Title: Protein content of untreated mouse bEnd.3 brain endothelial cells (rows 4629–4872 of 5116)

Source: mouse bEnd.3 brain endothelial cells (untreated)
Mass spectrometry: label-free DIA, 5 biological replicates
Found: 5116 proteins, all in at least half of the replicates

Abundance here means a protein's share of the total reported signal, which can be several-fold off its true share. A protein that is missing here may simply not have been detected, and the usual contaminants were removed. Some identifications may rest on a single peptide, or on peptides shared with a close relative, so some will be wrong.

symbol	name	share (ppm)
Akap9	A-kinase anchor protein 9	10
Nhlrc3	NHL repeat-containing protein 3	10
Med30	Mediator of RNA polymerase II transcription subunit 30	10
Mvk	Mevalonate kinase	10
Ctcf	Transcriptional repressor CTCF	10
Trappc6a	Trafficking protein particle complex subunit 6A	10
Kif23	Kinesin-like protein KIF23	10
Zc3h14	Zinc finger CCCH domain-containing protein 14	10
Apbb1ip	Amyloid beta A4 precursor protein-binding family B member 1-interacting protein	10
Rab28	Ras-related protein Rab-28	10
Q8C5K5	Uncharacterized protein CXorf38 homolog	10
Pdpk1	3-phosphoinositide-dependent protein kinase 1	10
Aars2	Alanine--tRNA ligase, mitochondrial	10
Xpo6	Exportin-6	10
Atxn3	Ataxin-3	10
Ccdc186	Coiled-coil domain-containing protein 186	10
Tsen54	tRNA-splicing endonuclease subunit Sen54	10
Rcor1	REST corepressor 1	10
Nbeal2	Neurobeachin-like protein 2	10
Trappc10	Trafficking protein particle complex subunit 10	10
Gga2	ADP-ribosylation factor-binding protein GGA2	10
Cyb5r4	Cytochrome b5 reductase 4	10
Gulp1	PTB domain-containing engulfment adapter protein 1	10
Ecm1	Extracellular matrix protein 1	10
Orc4	Origin recognition complex subunit 4	10
Mapk11	Mitogen-activated protein kinase 11	10
Dvl2	Segment polarity protein dishevelled homolog DVL-2	10
Wdr45	WD repeat domain phosphoinositide-interacting protein 4	10
Ccnt1	Cyclin-T1	10
Spg7	Mitochondrial inner membrane m-AAA protease component paraplegin	10
Gigyf1	GRB10-interacting GYF protein 1	10
Znf428	Zinc finger protein 428	10
Tlr3	Toll-like receptor 3	10
Polr1a	DNA-directed RNA polymerase I subunit RPA1	10
Usp40	Ubiquitin carboxyl-terminal hydrolase 40	10
Chchd6	MICOS complex subunit Mic25	9.9
Snx11	Sorting nexin-11	9.9
Robo4	Roundabout homolog 4	9.9
Ift27	Intraflagellar transport protein 27 homolog	9.9
Lgals3bp	Galectin-3-binding protein	9.8
Pdia5	Protein disulfide-isomerase A5	9.8
Thyn1	Thymocyte nuclear protein 1	9.8
Cactin	Splicing factor Cactin	9.8
Jup	Junction plakoglobin	9.8
Aasdhppt	L-aminoadipate-semialdehyde dehydrogenase-phosphopantetheinyl transferase	9.7
Ccdc90b	Coiled-coil domain-containing protein 90B, mitochondrial	9.7
Rsrc2	Arginine/serine-rich coiled-coil protein 2	9.7
Kptn	KICSTOR complex protein kaptin	9.7
Hax1	HCLS1-associated protein X-1	9.7
Ptp4a2	Protein tyrosine phosphatase type IVA 2	9.7
Aldh1b1	Aldehyde dehydrogenase X, mitochondrial	9.7
Dstyk	Dual serine/threonine and tyrosine protein kinase	9.7
Mrfap1	MORF4 family-associated protein 1	9.6
Cdk5rap1	Mitochondrial tRNA methylthiotransferase CDK5RAP1	9.6
Cetn2	Centrin-2	9.6
Znf830	Zinc finger protein 830	9.6
Ago1	Protein argonaute-1	9.6
Kirrel1	Kin of IRRE-like protein 1	9.6
Cdk14	Cyclin-dependent kinase 14	9.6
Pank4	4'-phosphopantetheine phosphatase	9.6
Itm2c	Integral membrane protein 2C	9.6
Mau2	MAU2 chromatid cohesion factor homolog	9.6
Slc39a10	Zinc transporter ZIP10	9.6
Med15	Mediator of RNA polymerase II transcription subunit 15	9.6
Dkk2	Dickkopf-related protein 2	9.6
Serinc1	Serine incorporator 1	9.5
Fbxl20	F-box/LRR-repeat protein 20	9.5
Zmat3	Zinc finger matrin-type protein 3	9.5
Zfyve16	Zinc finger FYVE domain-containing protein 16	9.5
Grm1	Metabotropic glutamate receptor 1	9.5
Tmcc1	Transmembrane and coiled-coil domains protein 1	9.5
Dnajb12	DnaJ homolog subfamily B member 12	9.5
Dnaaf9	Dynein axonemal assembly factor 9	9.4
Paxbp1	PAX3- and PAX7-binding protein 1	9.4
Cd82	CD82 antigen	9.4
Thg1l	Probable tRNA(His) guanylyltransferase	9.4
Ercc4	DNA repair endonuclease XPF	9.4
Plod2	Procollagen-lysine,2-oxoglutarate 5-dioxygenase 2	9.4
Lrig1	Leucine-rich repeats and immunoglobulin-like domains protein 1	9.3
Pex39	Peroxisomal biogenesis factor 39	9.3
Psmd10	26S proteasome non-ATPase regulatory subunit 10	9.3
Hdac4	Histone deacetylase 4	9.3
Trappc12	Trafficking protein particle complex subunit 12	9.2
Cnot11	CCR4-NOT transcription complex subunit 11	9.2
Traf7	E3 ubiquitin-protein ligase TRAF7	9.2
Gtpbp3	5-taurinomethyluridine-[tRNA] synthase subunit GTPB3, mitochondrial	9.2
Myo10	Unconventional myosin-X	9.2
Ccdc184	Coiled-coil domain-containing protein 184	9.1
Gins4	DNA replication complex GINS protein SLD5	9.1
Entpd5	Ectonucleoside triphosphate diphosphohydrolase 5	9.1
Rhbdd1	Rhomboid-related protein 4	9.1
Icmt	Protein-S-isoprenylcysteine O-methyltransferase	9.1
Snx21	Sorting nexin-21	9.1
Camlg	Guided entry of tail-anchored proteins factor CAMLG	9.1
Chd8	Chromodomain-helicase-DNA-binding protein 8	9
Ube3b	Ubiquitin-protein ligase E3B	9
Dpy19l1	Protein C-mannosyl-transferase DPY19L1	9
Naa16	N-alpha-acetyltransferase 16, NatA auxiliary subunit	9
Pold2	DNA polymerase delta subunit 2	9
Pum3	Pumilio homolog 3	9
Dcaf5	DDB1- and CUL4-associated factor 5	9
Inpp5a	Inositol polyphosphate-5-phosphatase A	9
Ift140	Intraflagellar transport protein 140 homolog	8.9
Fam20b	Glycosaminoglycan xylosylkinase	8.9
Alg11	GDP-Man:Man(3)GlcNAc(2)-PP-Dol alpha-1,2-mannosyltransferase	8.9
Trappc13	Trafficking protein particle complex subunit 13	8.9
COA4	Cytochrome c oxidase assembly factor 4 homolog, mitochondrial	8.9
Virma	Protein virilizer homolog	8.9
Taok3	Serine/threonine-protein kinase TAO3	8.9
Zgpat	Zinc finger CCCH-type with G patch domain-containing protein	8.9
Phka1	Phosphorylase b kinase regulatory subunit alpha, skeletal muscle isoform	8.9
Ephb1	Ephrin type-B receptor 1	8.9
Men1	Menin	8.9
Nptx1	Neuronal pentraxin-1	8.9
Ehmt1	Histone-lysine N-methyltransferase EHMT1	8.9
Itpr2	Inositol 1,4,5-trisphosphate-gated calcium channel ITPR2	8.8
Nol4l	Nucleolar protein 4-like	8.8
Setd1a	Histone-lysine N-methyltransferase SETD1A	8.8
Ccdc51	Mitochondrial potassium channel	8.8
Ap5b1	AP-5 complex subunit beta-1	8.8
Atm	Serine-protein kinase ATM	8.8
Pwp2	Periodic tryptophan protein 2 homolog	8.7
Osbpl10	Oxysterol-binding protein-related protein 10	8.7
Mical3	[F-actin]-monooxygenase MICAL3	8.7
Sh3bp4	SH3 domain-binding protein 4	8.7
Pld1	Phospholipase D1	8.7
Mgrn1	E3 ubiquitin-protein ligase MGRN1	8.7
Tbl1xr1	F-box-like/WD repeat-containing protein TBL1XR1	8.7
Atrn	Attractin	8.7
Tpmt	Thiopurine S-methyltransferase	8.7
Pik3r6	Phosphoinositide 3-kinase regulatory subunit 6	8.6
Rc3h2	Roquin-2	8.6
Ap3b2	AP-3 complex subunit beta-2	8.6
Gpat4	Glycerol-3-phosphate acyltransferase 4	8.6
Ints14	Integrator complex subunit 14	8.6
Sp1	Transcription factor Sp1	8.6
Ddx56	Probable ATP-dependent RNA helicase DDX56	8.5
Synrg	Synergin gamma	8.5
Surf2	Surfeit locus protein 2	8.5
Utp3	Something about silencing protein 10	8.5
Pear1	Platelet endothelial aggregation receptor 1	8.5
Slc1a4	Neutral amino acid transporter A	8.5
Rab30	Ras-related protein Rab-30	8.5
Aif1l	Allograft inflammatory factor 1-like	8.5
Septin6	Septin-6	8.5
Gdap2	Ganglioside-induced differentiation-associated protein 2	8.5
Ddx24	ATP-dependent RNA helicase DDX24	8.5
Rxra	Retinoic acid receptor RXR-alpha	8.4
Ptprk	Receptor-type tyrosine-protein phosphatase kappa	8.4
Psmg4	Proteasome assembly chaperone 4	8.4
Arhgap18	Rho GTPase-activating protein 18	8.4
Flad1	FAD synthase	8.4
Irf2bp1	Interferon regulatory factor 2-binding protein 1	8.4
Slu7	Pre-mRNA-splicing factor SLU7	8.4
Gng11	Guanine nucleotide-binding protein G(I)/G(S)/G(O) subunit gamma-11	8.4
Tbc1d8b	TBC1 domain family member 8B	8.3
Chrac1	Chromatin accessibility complex protein 1	8.3
Unc5b	Netrin receptor UNC5B	8.3
Slc44a1	Choline transporter-like protein 1	8.3
Fars2	Phenylalanine--tRNA ligase, mitochondrial	8.3
Tbc1d24	TBC1 domain family member 24	8.3
Atg2b	Autophagy-related protein 2 homolog B	8.3
Rnaseh2c	Ribonuclease H2 subunit C	8.3
Lars2	Probable leucine--tRNA ligase, mitochondrial	8.2
Zwint	Outer kinetochore KNL1 complex subunit ZWINT	8.2
Trabd	TraB domain-containing protein	8.2
Fhip1b	FHF complex subunit HOOK-interacting protein 1B	8.2
Vangl1	Vang-like protein 1	8.2
Etv6	Transcription factor ETV6	8.1
Snrnp27	U4/U6.U5 small nuclear ribonucleoprotein 27 kDa protein	8.1
Unk	RING finger protein unkempt homolog	8.1
Cstf2t	Cleavage stimulation factor subunit 2 tau variant	8.1
Tpx2	Targeting protein for Xklp2	8.1
Zfand1	AN1-type zinc finger protein 1	8.1
Rbm27	RNA-binding protein 27	8
Nsmaf	Protein FAN	8
Ddx52	Probable ATP-dependent RNA helicase DDX52	8
Terf2ip	Telomeric repeat-binding factor 2-interacting protein 1	8
Ap1g2	AP-1 complex subunit gamma-like 2	8
Camk1d	Calcium/calmodulin-dependent protein kinase type 1D	8
Rmnd5a	E3 ubiquitin-protein ligase RMND5A	8
Wdr44	WD repeat-containing protein 44	8
Gpatch8	G patch domain-containing protein 8	8
Smarcc1	SWI/SNF complex subunit SMARCC1	8
Relb	Transcription factor RelB	7.9
Spg11	Spatacsin	7.9
Aga	N(4)-(beta-N-acetylglucosaminyl)-L-asparaginase	7.8
Pias4	E3 SUMO-protein ligase PIAS4	7.8
Cep131	Centrosomal protein of 131 kDa	7.8
Rngtt	mRNA-capping enzyme	7.8
Pclaf	PCNA-associated factor	7.8
Pik3ca	Phosphatidylinositol 4,5-bisphosphate 3-kinase catalytic subunit alpha isoform	7.8
Noc2l	Nucleolar complex protein 2 homolog	7.8
Ssh1	Protein phosphatase Slingshot homolog 1	7.7
Cdkn2aip	CDKN2A-interacting protein	7.7
Camsap2	Calmodulin-regulated spectrin-associated protein 2	7.7
Cttnbp2	Cortactin-binding protein 2	7.7
Med31	Mediator of RNA polymerase II transcription subunit 31	7.7
Riok1	Serine/threonine-protein kinase RIO1	7.6
Tmem9b	Transmembrane protein 9B	7.6
Klhl11	Kelch-like protein 11	7.6
Spryd7	SPRY domain-containing protein 7	7.6
Cic	Protein capicua homolog	7.6
Rrm2b	Ribonucleoside-diphosphate reductase subunit M2 B	7.6
Slc25a45	Solute carrier family 25 member 45	7.6
Crtc2	CREB-regulated transcription coactivator 2	7.6
Yeats2	YEATS domain-containing protein 2	7.5
Znf330	Zinc finger protein 330	7.5
Plk1	Serine/threonine-protein kinase PLK1	7.5
Sugp1	SURP and G-patch domain-containing protein 1	7.5
Ift22	Intraflagellar transport protein 22 homolog	7.5
Smg1	Serine/threonine-protein kinase SMG1	7.5
Ghdc	GH3 domain-containing protein	7.5
Nepro	Nucleolus and neural progenitor protein	7.4
Actr5	Actin-related protein 5	7.4
Furin	Furin	7.4
Polr1e	DNA-directed RNA polymerase I subunit RPA49	7.4
Ubr5	E3 ubiquitin-protein ligase UBR5	7.4
Accs	1-aminocyclopropane-1-carboxylate synthase-like protein 1	7.4
Sumf1	Formylglycine-generating enzyme	7.4
Snx7	Sorting nexin-7	7.4
Cacul1	CDK2-associated and cullin domain-containing protein 1	7.4
Megf8	Multiple epidermal growth factor-like domains protein 8	7.4
Hdac10	Polyamine deacetylase HDAC10	7.4
Vezt	Vezatin	7.3
Med24	Mediator of RNA polymerase II transcription subunit 24	7.3
Zbtb7a	Zinc finger and BTB domain-containing protein 7A	7.3
Zfand2b	AN1-type zinc finger protein 2B	7.3
Ric1	Guanine nucleotide exchange factor subunit RIC1	7.3
Slc25a32	Solute carrier family 25 member 32	7.3
Herc2	E3 ubiquitin-protein ligase HERC2	7.3
Hmces	Abasic site processing protein HMCES	7.3
Tmem143	Transmembrane protein 143	7.2
Ube2j1	Ubiquitin-conjugating enzyme E2 J1	7.2
Stard3	StAR-related lipid transfer protein 3	7.2
Stx2	Syntaxin-2	7.2
Lamb1	Laminin subunit beta-1	7.2
Ift46	Intraflagellar transport protein 46 homolog	7.1
Cdh2	Cadherin-2	7.1
Mtcl2	Microtubule cross-linking factor 2	7.1
Smad5	Mothers against decapentaplegic homolog 5	7.1
Rbbp6	E3 ubiquitin-protein ligase RBBP6	7.1
Cpeb4	Cytoplasmic polyadenylation element-binding protein 4	7.1
Wdr70	WD repeat-containing protein 70	7.1